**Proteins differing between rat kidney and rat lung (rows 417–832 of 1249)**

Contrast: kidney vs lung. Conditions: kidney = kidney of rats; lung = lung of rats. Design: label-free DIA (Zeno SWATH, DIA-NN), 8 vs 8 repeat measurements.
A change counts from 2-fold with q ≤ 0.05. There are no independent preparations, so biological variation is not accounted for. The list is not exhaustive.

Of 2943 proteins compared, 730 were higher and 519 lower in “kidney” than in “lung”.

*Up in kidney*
gene_name	protein_name	fold_change	consistent_replicates
Enpp3	Ectonucleotide pyrophosphatase/phosphodiesterase family member 3	12×	8/8
Ndufa5	NADH dehydrogenase [ubiquinone] 1 alpha subcomplex subunit 5	12×	8/8
Msrb2	Methionine-R-sulfoxide reductase B2, mitochondrial	11×	8/8
Pcca	Propionyl-CoA carboxylase alpha chain, mitochondrial	11×	8/8
Pgpep1	Pyroglutamyl-peptidase 1	11×	8/8
Otc	Ornithine transcarbamylase, mitochondrial	11×	2/2
Ephx2	Bifunctional epoxide hydrolase 2	11×	8/8
Atp6v1e1	V-type proton ATPase subunit E 1	11×	8/8
Glyctk	Glycerate kinase	11×	8/8
Gfm1	Elongation factor G, mitochondrial	11×	8/8
Csad	Cysteine sulfinic acid decarboxylase	11×	8/8
Qdpr	Dihydropteridine reductase	11×	8/8
Cox6a1	Cytochrome c oxidase subunit 6A1, mitochondrial	11×	8/8
Dpys	Dihydropyrimidinase	11×	8/8
Echdc3	Enoyl-CoA hydratase domain-containing protein 3, mitochondrial	11×	8/8
Pdxk	Pyridoxal kinase	11×	8/8
Nefm	Neurofilament medium polypeptide	10×	6/6
Hspa9	Stress-70 protein, mitochondrial	10×	8/8
Sdhb	Succinate dehydrogenase [ubiquinone] iron-sulfur subunit, mitochondrial	10×	8/8
Uqcrh	Cytochrome b-c1 complex subunit 6, mitochondrial	10×	8/8
Cox5a	Cytochrome c oxidase subunit 5A, mitochondrial	10×	8/8
Acads	Short-chain specific acyl-CoA dehydrogenase, mitochondrial	10×	8/8
Atp5pd	ATP synthase peripheral stalk subunit d, mitochondrial	10×	8/8
Decr1	2,4-dienoyl-CoA reductase [(3E)-enoyl-CoA-producing], mitochondrial	10×	8/8
Hspd1	60 kDa heat shock protein, mitochondrial	10×	8/8
Grpel1	GrpE protein homolog 1, mitochondrial	10×	8/8
Csrp2	Cysteine and glycine-rich protein 2	10×	8/8
Khk	Ketohexokinase	10×	8/8
Etfdh	Electron transfer flavoprotein-ubiquinone oxidoreductase, mitochondrial	10×	8/8
Crat	Carnitine O-acetyltransferase	10×	8/8
Prxl2b	Prostamide/prostaglandin F synthase	9.8×	8/8
Psph	Phosphoserine phosphatase	9.7×	8/8
Msrb1	Methionine-R-sulfoxide reductase B1	9.7×	8/8
Aco2	Aconitate hydratase, mitochondrial	9.7×	8/8
Atp5pf	ATP synthase peripheral stalk subunit F6, mitochondrial	9.7×	8/8
Neu1	Sialidase-1	9.6×	8/8
Kmo	Kynurenine 3-monooxygenase	9.6×	8/8
Mrps31	Small ribosomal subunit protein mS31	9.5×	8/8
Pepd	Xaa-Pro dipeptidase	9.4×	8/8
Cox5b	Cytochrome c oxidase subunit 5B, mitochondrial	9.4×	8/8
Cbr4	3-oxoacyl-[acyl-carrier-protein] reductase	9.4×	8/8
Abhd14b	Putative protein-lysine deacylase ABHD14B	9.3×	8/8
Ndufv3	NADH dehydrogenase [ubiquinone] flavoprotein 3, mitochondrial	9.3×	8/8
Mpc2	Mitochondrial pyruvate carrier 2	9.3×	8/8
Coq9	Ubiquinone biosynthesis protein COQ9, mitochondrial	9.3×	8/8
Acat1	Acetyl-CoA acetyltransferase, mitochondrial	9.3×	8/8
Gls	Glutaminase kidney isoform, mitochondrial	9.2×	8/8
Cryl1	Lambda-crystallin homolog	9.2×	8/8
Enpep	Glutamyl aminopeptidase	9.1×	8/8
Txnrd2	Thioredoxin reductase 2, mitochondrial	9.1×	8/8
Dhfr	Dihydrofolate reductase	9.1×	8/8
Ift80	Intraflagellar transport protein 80 homolog	9.1×	8/8
Timm13	Mitochondrial import inner membrane translocase subunit Tim13	9×	8/8
Atp5po	ATP synthase peripheral stalk subunit OSCP, mitochondrial	8.9×	8/8
Atp5mk	ATP synthase F(0) complex subunit k, mitochondrial	8.8×	8/8
Dld	Dihydrolipoyl dehydrogenase, mitochondrial	8.8×	8/8
Vdac1	Non-selective voltage-gated ion channel VDAC1	8.7×	8/8
Acsm3	Acyl-coenzyme A synthetase ACSM3, mitochondrial	8.7×	8/8
Atp6v1f	V-type proton ATPase subunit F	8.7×	8/8
Cox4i1	Cytochrome c oxidase subunit 4 isoform 1, mitochondrial	8.6×	8/8
Etfb	Electron transfer flavoprotein subunit beta	8.6×	8/8
Timm9	Mitochondrial import inner membrane translocase subunit Tim9	8.6×	8/8
Vcan	Versican core protein	8.5×	6/6
Dlst	Dihydrolipoyllysine-residue succinyltransferase component of 2-oxoglutarate dehydrogenase complex, mitochondrial	8.5×	8/8
Letm1	Mitochondrial proton/calcium exchanger protein	8.5×	8/8
Atp6v1b2	V-type proton ATPase subunit B, brain isoform	8.5×	8/8
D2hgdh	D-2-hydroxyglutarate dehydrogenase, mitochondrial	8.5×	8/8
Dmgdh	Dimethylglycine dehydrogenase, mitochondrial	8.5×	8/8
Scly	Selenocysteine lyase	8.4×	8/8
Nfs1	Cysteine desulfurase	8.4×	8/8
Ndufa9	NADH dehydrogenase [ubiquinone] 1 alpha subcomplex subunit 9, mitochondrial	8.4×	8/8
Taco1	Translational activator of cytochrome c oxidase 1	8.4×	8/8
Impa2	Inositol monophosphatase 2	8.4×	8/8
Comt	Catechol O-methyltransferase	8.4×	8/8
Eno3	Beta-enolase	8.3×	8/8
Naprt	Nicotinate phosphoribosyltransferase	8.3×	8/8
Idh3g	Isocitrate dehydrogenase [NAD] subunit gamma 1, mitochondrial	8.3×	8/8
Basp1	Brain acid soluble protein 1	8.2×	8/8
Haao	3-hydroxyanthranilate 3,4-dioxygenase	8.2×	8/8
Suclg1	Succinate--CoA ligase [ADP/GDP-forming] subunit alpha, mitochondrial	8.1×	8/8
Hexa	Beta-hexosaminidase subunit alpha	8.1×	8/8
Gsr	Glutathione reductase	8.1×	8/8
Ndufa11	NADH dehydrogenase [ubiquinone] 1 alpha subcomplex subunit 11	8.1×	8/8
Pdhb	Pyruvate dehydrogenase E1 component subunit beta, mitochondrial	8×	8/8
Atp5f1d	ATP synthase F(1) complex subunit delta, mitochondrial	8×	8/8
Acaa1a	3-ketoacyl-CoA thiolase A, peroxisomal	7.9×	8/8
Mecr	Enoyl-[acyl-carrier-protein] reductase, mitochondrial	7.9×	8/8
Gamt	Guanidinoacetate N-methyltransferase	7.9×	8/8
Atp6v1c1	V-type proton ATPase subunit C 1	7.8×	8/8
Uqcrc1	Cytochrome b-c1 complex subunit 1, mitochondrial	7.8×	8/8
Tufm	Elongation factor Tu, mitochondrial	7.8×	8/8
Got1	Aspartate aminotransferase, cytoplasmic	7.7×	8/8
Timm8a	Mitochondrial import inner membrane translocase subunit Tim8 A	7.7×	8/8
Mme	Neprilysin	7.7×	8/8
Cpq	Carboxypeptidase Q	7.7×	8/8
Etfa	Electron transfer flavoprotein subunit alpha, mitochondrial	7.6×	8/8
Ckmt2	Creatine kinase S-type, mitochondrial	7.6×	8/8
Zmynd10	Zinc finger MYND domain-containing protein 10	7.6×	2/2
Acot2	Acyl-coenzyme A thioesterase 2, mitochondrial	7.6×	8/8
Gstk1	Glutathione S-transferase kappa 1	7.6×	8/8
Mtarc2	Mitochondrial amidoxime reducing component 2	7.6×	8/8
Tst	Thiosulfate sulfurtransferase	7.6×	8/8
Hsd17b10	3-hydroxyacyl-CoA dehydrogenase type-2	7.6×	8/8
Tmem126a	Transmembrane protein 126A	7.5×	8/8
Acaa2	3-ketoacyl-CoA thiolase, mitochondrial	7.5×	8/8
Iah1	Isoamyl acetate-hydrolyzing esterase 1 homolog	7.5×	8/8
Acadsb	Short/branched chain specific acyl-CoA dehydrogenase, mitochondrial	7.5×	8/8
Hspe1	10 kDa heat shock protein, mitochondrial	7.5×	8/8
Fuca1	Tissue alpha-L-fucosidase	7.4×	8/8
Idh1	Isocitrate dehydrogenase [NADP] cytoplasmic	7.4×	8/8
Uqcrfs1	Cytochrome b-c1 complex subunit Rieske, mitochondrial	7.4×	8/8
Uqcrc2	Cytochrome b-c1 complex subunit 2, mitochondrial	7.4×	8/8
Atp5f1c	ATP synthase F(1) complex subunit gamma, mitochondrial	7.3×	8/8
Ugt2b17	UDP-glucuronosyltransferase 2B17	7.3×	8/8
Apmap	Adipocyte plasma membrane-associated protein	7.2×	8/8
Pklr	Pyruvate kinase PKLR	7.2×	8/8
Echs1	Enoyl-CoA hydratase, mitochondrial	7.2×	8/8
Nit1	Deaminated glutathione amidase	7.2×	8/8
Idh3B	Isocitrate dehydrogenase [NAD] subunit beta, mitochondrial	7.1×	8/8
Dlat	Dihydrolipoyllysine-residue acetyltransferase component of pyruvate dehydrogenase complex, mitochondrial	7.1×	8/8
Mgll	Monoglyceride lipase	7.1×	8/8
Rbp4	Retinol-binding protein 4	7×	8/8
Cox7a2	Cytochrome c oxidase subunit 7A2, mitochondrial	7×	8/8
Pdha1	Pyruvate dehydrogenase E1 component subunit alpha, somatic form, mitochondrial	7×	8/8
Scpep1	Retinoid-inducible serine carboxypeptidase	7×	8/8
Aco1	Cytoplasmic aconitate hydratase	7×	8/8
Atp5f1a	ATP synthase F(1) complex subunit alpha, mitochondrial	7×	8/8
Fmo3	Flavin-containing monooxygenase 3	7×	8/8
Atp5pb	ATP synthase peripheral stalk subunit b, mitochondrial	6.9×	8/8
Slc3a2	Amino acid transporter heavy chain SLC3A2	6.9×	8/8
Atp5f1b	ATP synthase F(1) complex catalytic subunit beta, mitochondrial	6.9×	8/8
Clpx	ATP-dependent clpX-like chaperone, mitochondrial	6.8×	8/8
Cbs	Cystathionine beta-synthase	6.8×	8/8
Lrpprc	Leucine-rich PPR motif-containing protein, mitochondrial	6.8×	8/8
Timm8b	Mitochondrial import inner membrane translocase subunit Tim8 B	6.8×	8/8
Gsto1	Glutathione S-transferase omega-1	6.8×	8/8
Gnmt	Glycine N-methyltransferase	6.7×	8/8
Pdk2	[Pyruvate dehydrogenase (acetyl-transferring)] kinase isozyme 2, mitochondrial	6.7×	8/8
Ugt1a6	UDP-glucuronosyltransferase 1A6	6.7×	8/8
Hsd17b8	(3R)-3-hydroxyacyl-CoA dehydrogenase	6.7×	8/8
Akr1e2	1,5-anhydro-D-fructose reductase	6.6×	8/8
Got2	Aspartate aminotransferase, mitochondrial	6.6×	8/8
Gstz1	Maleylacetoacetate isomerase	6.6×	8/8
Mt-co2	Cytochrome c oxidase subunit 2	6.5×	8/8
Immt	MICOS complex subunit Mic60	6.5×	8/8
Eno1	Alpha-enolase	6.5×	8/8
Mthfd1	C-1-tetrahydrofolate synthase, cytoplasmic	6.5×	8/8
Acadvl	Very long-chain specific acyl-CoA dehydrogenase, mitochondrial	6.5×	8/8
Txn2	Thioredoxin, mitochondrial	6.5×	8/8
Hsd17b4	Peroxisomal multifunctional enzyme type 2	6.4×	8/8
Ctsb	Cathepsin B	6.4×	8/8
Idh2	Isocitrate dehydrogenase [NADP], mitochondrial	6.4×	8/8
Ldhb	L-lactate dehydrogenase B chain	6.4×	8/8
Hibadh	3-hydroxyisobutyrate dehydrogenase, mitochondrial	6.3×	8/8
Mdh1	Malate dehydrogenase, cytoplasmic	6.3×	8/8
Mpst	3-mercaptopyruvate sulfurtransferase	6.3×	8/8
Timm44	Mitochondrial import inner membrane translocase subunit TIM44	6.3×	8/8
Mrpl38	Large ribosomal subunit protein mL38	6.2×	8/8
Atp5me	ATP synthase F(0) complex subunit e, mitochondrial	6.2×	8/8
Pmpcb	Mitochondrial-processing peptidase subunit beta	6.2×	8/8
Clcn5	H(+)/Cl(-) exchange transporter 5	6.1×	8/8
Dpp7	Dipeptidyl peptidase 2	6.1×	8/8
Sdhd	Succinate dehydrogenase [ubiquinone] cytochrome b small subunit, mitochondrial	6.1×	8/8
Ddx25	ATP-dependent RNA helicase DDX25	6.1×	8/8
Atad3a	ATPase family AAA domain-containing protein 3A	6.1×	8/8
Atp6v0c	V-type proton ATPase 16 kDa proteolipid subunit c	6×	8/8
Gaa	Lysosomal alpha-glucosidase	6×	8/8
Idh3a	Isocitrate dehydrogenase [NAD] subunit alpha, mitochondrial	6×	8/8
Hsdl2	Hydroxysteroid dehydrogenase-like protein 2	6×	8/8
Cox6c2	Cytochrome c oxidase subunit 6C-2	5.9×	8/8
Mettl26	Methyltransferase-like 26	5.9×	8/8
Timm10	Mitochondrial import inner membrane translocase subunit Tim10	5.9×	8/8
Cat	Catalase	5.8×	8/8
Prdx3	Thioredoxin-dependent peroxide reductase, mitochondrial	5.8×	8/8
Synj2bp	Synaptojanin-2-binding protein	5.8×	8/8
Kyat3	Kynurenine--oxoglutarate transaminase 3	5.8×	8/8
Hexb	Beta-hexosaminidase subunit beta	5.7×	8/8
Atp5mg	ATP synthase F(0) complex subunit g, mitochondrial	5.7×	8/8
Cryab	Alpha-crystallin B chain	5.7×	8/8
Rnase4	Ribonuclease 4	5.7×	8/8
Slc16a1	Monocarboxylate transporter 1	5.6×	8/8
Ntmt1	N-terminal Xaa-Pro-Lys N-methyltransferase 1	5.6×	4/4
Ag2	Uncharacterized protein C11orf96 homolog	5.6×	6/6
Gstt1	Glutathione S-transferase theta-1	5.6×	8/8
Glud1	Glutamate dehydrogenase 1, mitochondrial	5.5×	8/8
Calb2	Calretinin	5.5×	8/8
Atp5mf	ATP synthase F(0) complex subunit f, mitochondrial	5.5×	8/8
Acadl	Long-chain specific acyl-CoA dehydrogenase, mitochondrial	5.5×	8/8
Ggact	Gamma-glutamylaminecyclotransferase	5.5×	8/8
Uqcrq	Cytochrome b-c1 complex subunit 8	5.5×	8/8
Spp2	Secreted phosphoprotein 24	5.4×	8/8
Arsb	Arylsulfatase B	5.4×	8/8
Mdh2	Malate dehydrogenase, mitochondrial	5.4×	8/8
Auh	Methylglutaconyl-CoA hydratase, mitochondrial	5.4×	8/8
Mrpl11	Large ribosomal subunit protein uL11m	5.4×	8/8
Sdc4	Syndecan-4	5.4×	8/8
Cndp1	Beta-Ala-His dipeptidase	5.4×	8/8
Slc25a5	ADP/ATP translocase 2	5.4×	8/8
Ogdh	2-oxoglutarate dehydrogenase complex component E1	5.3×	8/8
Fxn	Frataxin, mitochondrial	5.3×	8/8
Acsl1	Long-chain-fatty-acid--CoA ligase 1	5.2×	8/8
Isoc1	Isochorismatase domain-containing protein 1	5.2×	8/8
Acad11	Acyl-CoA dehydrogenase family member 11	5.2×	8/8
Coq7	NADPH-dependent 3-demethoxyubiquinone 3-hydroxylase, mitochondrial	5.2×	8/8
Gapdh	Glyceraldehyde-3-phosphate dehydrogenase	5.1×	8/8
Hadh	Hydroxyacyl-coenzyme A dehydrogenase, mitochondrial	5.1×	8/8
Lrrc8d	Volume-regulated anion channel subunit LRRC8D	5.1×	8/8
Samm50	Sorting and assembly machinery component 50 homolog	5.1×	8/8

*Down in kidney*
gene_name	protein_name	fold_change	consistent_replicates
Adgrf5	Adhesion G protein-coupled receptor F5	4.7×	2/2
Prelp	Prolargin	4.7×	8/8
Fasn	Fatty acid synthase	4.6×	8/8
Niban1	Protein Niban 1	4.6×	8/8
Ncald	Neurocalcin-delta	4.6×	8/8
Ina	Alpha-internexin	4.6×	6/6
Cdc42ep1	Cdc42 effector protein 1	4.5×	8/8
P16391	RT1 class I histocompatibility antigen, AA alpha chain	4.5×	8/8
Myh10	Myosin-10	4.5×	8/8
Macf1	Microtubule-actin cross-linking factor 1	4.5×	8/8
Tagln	Transgelin	4.5×	8/8
Itgb3	Integrin beta-3	4.4×	3/3
Cdc42ep2	Cdc42 effector protein 2	4.4×	2/2
Camk2d	Calcium/calmodulin-dependent protein kinase type II subunit delta	4.4×	8/8
Akap12	A-kinase anchor protein 12	4.3×	8/8
Gmfg	Glia maturation factor gamma	4.3×	8/8
Ralgapa1	Ral GTPase-activating protein subunit alpha-1	4.3×	7/7
Tjp1	Tight junction protein ZO-1	4.3×	8/8
Pon1	Serum paraoxonase/arylesterase 1	4.3×	8/8
Lamb2	Laminin subunit beta-2	4.3×	8/8
Psmb9	Proteasome subunit beta type-9	4.3×	8/8
C4	Complement C4	4.3×	8/8
Mprip	Myosin phosphatase Rho-interacting protein	4.2×	8/8
Lgals3	Galectin-3	4.2×	8/8
Mxra8	Matrix remodeling-associated protein 8	4.2×	4/4
Pla2g15	Lysosomal phospholipase A and acyltransferase	4.2×	7/7
Csrp1	Cysteine and glycine-rich protein 1	4.2×	8/8
Palld	Palladin	4.1×	8/8
Efhd2	EF-hand domain-containing protein D2	4.1×	8/8
Cyth2	Cytohesin-2	4.1×	8/8
Nceh1	Neutral cholesterol ester hydrolase 1	4×	8/8
Ctsz	Cathepsin Z	4×	8/8
Bgn	Biglycan	4×	8/8
Il33	Interleukin-33	4×	7/7
Shank3	SH3 and multiple ankyrin repeat domains protein 3	4×	8/8
Cttnbp2	Cortactin-binding protein 2	4×	5/5
Ppp3ca	Protein phosphatase 3 catalytic subunit alpha	3.9×	8/8
Rab11fip1	Rab11 family-interacting protein 1	3.9×	3/3
Anxa5	Annexin A5	3.9×	8/8
P01836	Ig kappa chain C region, A allele	3.9×	8/8
Tubb2b	Tubulin beta-2B chain	3.9×	8/8
Jup	Junction plakoglobin	3.9×	8/8
Maob	Amine oxidase [flavin-containing] B	3.9×	8/8
Cd59	CD59 glycoprotein	3.9×	8/8
Hmgcs2	Hydroxymethylglutaryl-CoA synthase, mitochondrial	3.9×	8/8
Tmod1	Tropomodulin-1	3.8×	3/3
Map6	Microtubule-associated protein 6	3.8×	6/6
Prorp	Mitochondrial ribonuclease P catalytic subunit	3.8×	8/8
Crp	C-reactive protein	3.8×	8/8
Sort1	Sortilin	3.8×	6/6
Iqsec3	IQ motif and SEC7 domain-containing protein 3	3.8×	2/2
Rab3c	Ras-related protein Rab-3C	3.7×	3/3
Lss	Lanosterol synthase	3.7×	7/7
Arhgef2	Rho guanine nucleotide exchange factor 2	3.7×	8/8
Arrb1	Beta-arrestin-1	3.7×	8/8
Plvap	Plasmalemma vesicle-associated protein	3.7×	8/8
Casp8	Caspase-8	3.7×	5/5
S100a11	Protein S100-A11	3.6×	8/8
Vcl	Vinculin	3.6×	8/8
Shfl	Shiftless antiviral inhibitor of ribosomal frameshifting protein homolog	3.6×	2/2
Myo1c	Unconventional myosin-Ic	3.6×	8/8
RT1-Bb	Rano class II histocompatibility antigen, B-1 beta chain	3.6×	8/8
Tagln2	Transgelin-2	3.6×	8/8
Homer3	Homer protein homolog 3	3.5×	8/8
Anxa2	Annexin A2	3.5×	8/8
Coro1a	Coronin-1A	3.5×	8/8
Asap1	Arf-GAP with SH3 domain, ANK repeat and PH domain-containing protein 1	3.5×	6/6
P08932	T-kininogen 2	3.5×	8/8
Mug2	Murinoglobulin-2	3.5×	4/4
Cd36	Platelet glycoprotein 4	3.5×	8/8
Ripor1	Rho family-interacting cell polarization regulator 1	3.4×	8/8
Psmb8	Proteasome subunit beta type-8	3.4×	8/8
Tes	Testin	3.4×	8/8
Fscn1	Fascin	3.4×	8/8
Atp1b3	Sodium/potassium-transporting ATPase subunit beta-3	3.4×	8/8
Limd2	LIM domain-containing protein 2	3.4×	4/4
Fmod	Fibromodulin	3.4×	8/8
Lum	Lumican	3.4×	8/8
Atl3	Atlastin-3	3.4×	8/8
Llgl1	Lethal(2) giant larvae protein homolog 1	3.3×	8/8
Rab8b	Ras-related protein Rab-8B	3.3×	8/8
Capns1	Calpain small subunit 1	3.3×	8/8
Igfals	Insulin-like growth factor-binding protein complex acid labile subunit	3.3×	6/6
Actg2	Actin, gamma-enteric smooth muscle	3.3×	8/8
Ppp3r1	Calcineurin subunit B type 1	3.3×	5/5
Cnp	2',3'-cyclic-nucleotide 3'-phosphodiesterase	3.3×	8/8
Abca17	ATP-binding cassette sub-family A member 17	3.3×	6/6
Rap2b	Ras-related protein Rap-2b	3.3×	8/8
Rtn4	Reticulon-4	3.3×	8/8
Ca3	Carbonic anhydrase 3	3.3×	8/8
Cyth3	Cytohesin-3	3.3×	2/2
Limd1	LIM domain-containing protein 1	3.2×	8/8
Pag1	Phosphoprotein associated with glycosphingolipid-enriched microdomains 1	3.2×	6/6
Ppm1f	Protein phosphatase 1F	3.2×	8/8
Nucb2	Nucleobindin-2	3.2×	8/8
Rab12	Ras-related protein Rab-12	3.2×	7/7
S100a10	Protein S100-A10	3.2×	8/8
Plek	Pleckstrin	3.2×	2/2
H1-5	Histone H1.5	3.2×	8/8
Ecm1	Extracellular matrix protein 1	3.2×	8/8
Plcg1	1-phosphatidylinositol 4,5-bisphosphate phosphodiesterase gamma-1	3.1×	6/6
Cds2	Phosphatidate cytidylyltransferase 2	3.1×	6/6
Gpld1	Phosphatidylinositol-glycan-specific phospholipase D	3.1×	4/4
Septin10	Septin-10	3.1×	7/7
Cd47	Leukocyte surface antigen CD47	3.1×	8/8
Myl9	Myosin regulatory light polypeptide 9	3.1×	8/8
Cyp2e1	Cytochrome P450 2E1	3.1×	8/8
Magi3	Membrane-associated guanylate kinase, WW and PDZ domain-containing protein 3	3.1×	5/5
GLTP	Glycolipid transfer protein	3.1×	8/8
Mef2d	Myocyte-specific enhancer factor 2D	3.1×	2/2
Anxa6	Annexin A6	3.1×	8/8
Ces1c	Carboxylesterase 1C	3.1×	8/8
Nap1l1	Nucleosome assembly protein 1-like 1	3.1×	8/8
Igg-2a	Ig gamma-2A chain C region	3.1×	8/8
Serpina3k	Serine protease inhibitor A3K	3.1×	8/8
Nfia	Nuclear factor 1 A-type	3.1×	5/5
Krt8	Keratin, type II cytoskeletal 8	3×	8/8
Capn5	Calpain-5	3×	4/4
A1m	Alpha-1-macroglobulin	3×	8/8
Grk5	G protein-coupled receptor kinase 5	3×	2/2
Emd	Emerin	3×	8/8
Aldh1a3	Retinaldehyde dehydrogenase 3	3×	8/8
Serpina3l	Serine protease inhibitor A3L	3×	8/8
Trip10	Cdc42-interacting protein 4	3×	6/6
Cpn1	Carboxypeptidase N catalytic chain	3×	8/8
Hpcal1	Hippocalcin-like protein 1	3×	8/8
Fgb	Fibrinogen beta chain	3×	8/8
Afm	Afamin	3×	8/8
Dpysl3	Dihydropyrimidinase-related protein 3	3×	8/8
Gstm5	Glutathione S-transferase Mu 5	3×	8/8
RT1-Db1	Rano class II histocompatibility antigen, D-1 beta chain	3×	8/8
Pon2	Serum paraoxonase/arylesterase 2	3×	8/8
P20762	Ig gamma-2C chain C region	3×	8/8
Dlgap4	Disks large-associated protein 4	3×	8/8
Sh3glb1	Endophilin-B1	3×	8/8
Serpinh1	Serpin H1	3×	8/8
Stat5b	Signal transducer and activator of transcription 5B	2.9×	8/8
Rcn3	Reticulocalbin-3	2.9×	8/8
Tubb3	Tubulin beta-3 chain	2.9×	8/8
Qki	KH domain-containing RNA-binding protein QKI	2.9×	8/8
Atp2a3	Sarcoplasmic/endoplasmic reticulum calcium ATPase 3	2.9×	5/5
Pls3	Plastin-3	2.9×	8/8
Plcb3	1-phosphatidylinositol 4,5-bisphosphate phosphodiesterase beta-3	2.9×	8/8
F11r	Junctional adhesion molecule A	2.9×	8/8
Pnp	Purine nucleoside phosphorylase	2.9×	8/8
Plbd1	Phospholipase B-like 1	2.9×	8/8
Fkbp1a	Peptidyl-prolyl cis-trans isomerase FKBP1A	2.9×	8/8
Il1rap	Interleukin-1 receptor accessory protein	2.8×	3/3
Sptbn2	Spectrin beta chain, non-erythrocytic 2	2.8×	8/8
Adam10	Disintegrin and metalloproteinase domain-containing protein 10	2.8×	4/4
Cacna2d1	Voltage-dependent calcium channel subunit alpha-2/delta-1	2.8×	7/7
Hbb	Hemoglobin subunit beta-1	2.8×	8/8
Mapre2	Microtubule-associated protein RP/EB family member 2	2.8×	8/8
Rbmxl1	RNA binding motif protein, X-linked-like-1	2.8×	8/8
Hpgd	15-hydroxyprostaglandin dehydrogenase [NAD(+)]	2.8×	7/7
Cdipt	CDP-diacylglycerol--inositol 3-phosphatidyltransferase	2.8×	8/8
Dync1li2	Cytoplasmic dynein 1 light intermediate chain 2	2.8×	8/8
Map4	Microtubule-associated protein 4	2.8×	8/8
Lbr	Delta(14)-sterol reductase LBR	2.8×	8/8
Akap13	A-kinase anchor protein 13	2.8×	8/8
Parva	Alpha-parvin	2.8×	8/8
Mx1	Interferon-induced GTP-binding protein Mx1	2.8×	3/3
Scarb2	Lysosome membrane protein 2	2.8×	8/8
Anxa4	Annexin A4	2.8×	8/8
Serpind1	Heparin cofactor 2	2.8×	7/7
Camk2a	Calcium/calmodulin-dependent protein kinase type II subunit alpha	2.8×	7/7
Pkn1	Serine/threonine-protein kinase N1	2.8×	8/8
Hrg	Histidine-rich glycoprotein	2.7×	8/8
Septin11	Septin-11	2.7×	8/8
Rai14	Ankycorbin	2.7×	8/8
Fyn	Tyrosine-protein kinase Fyn	2.7×	2/2
Gnaq	Guanine nucleotide-binding protein G(q) subunit alpha	2.7×	8/8
Impdh2	Inosine-5'-monophosphate dehydrogenase 2	2.7×	8/8
Marcksl1	MARCKS-related protein	2.7×	7/7
Atp2b4	Plasma membrane calcium-transporting ATPase 4	2.7×	8/8
Prkaca	cAMP-dependent protein kinase catalytic subunit alpha	2.7×	8/8
Camk1	Calcium/calmodulin-dependent protein kinase type 1	2.7×	8/8
Ckm	Creatine kinase M-type	2.7×	7/7
Lipa	Lysosomal acid lipase/cholesteryl ester hydrolase	2.7×	8/8
Rlc-a	Myosin regulatory light chain RLC-A	2.7×	8/8
Ptpre	Receptor-type tyrosine-protein phosphatase epsilon	2.7×	2/2
Lmnb1	Lamin-B1	2.7×	8/8
Myo5b	Unconventional myosin-Vb	2.7×	8/8
Sh3kbp1	SH3 domain-containing kinase-binding protein 1	2.7×	8/8
Wnk1	Serine/threonine-protein kinase WNK1	2.7×	8/8
Hpx	Hemopexin	2.7×	8/8
Sult1a1	Sulfotransferase 1A1	2.7×	8/8
Gstm2	Glutathione S-transferase Mu 2	2.7×	8/8
Pdlim1	PDZ and LIM domain protein 1	2.7×	8/8
Tap1	Antigen peptide transporter 1	2.6×	5/5
Sec11a	Signal peptidase complex catalytic subunit SEC11A	2.6×	8/8
Ptgs1	Prostaglandin G/H synthase 1	2.6×	5/5
Oxr1	Oxidation resistance protein 1	2.6×	6/6
Prxl2a	Peroxiredoxin-like 2A	2.6×	8/8
Pir	Pirin	2.6×	8/8
C3	Complement C3	2.6×	8/8
Cyb5r3	NADH-cytochrome b5 reductase 3	2.6×	8/8
Mapk3	Mitogen-activated protein kinase 3	2.6×	8/8
Pros1	Vitamin K-dependent protein S	2.6×	2/2
Plod3	Multifunctional procollagen lysine hydroxylase and glycosyltransferase LH3	2.6×	7/7
Nherf2	Na(+)/H(+) exchange regulatory cofactor NHE-RF2	2.6×	8/8
Ywhaq	14-3-3 protein theta	2.6×	8/8
Olfml3	Olfactomedin-like protein 3	2.6×	8/8
Krt18	Keratin, type I cytoskeletal 18	2.6×	8/8
Serpina1	Alpha-1-antiproteinase	2.6×	8/8
Itih3	Inter-alpha-trypsin inhibitor heavy chain H3	2.6×	8/8
F2	Prothrombin	2.6×	8/8
Crip1	Cysteine-rich protein 1	2.6×	8/8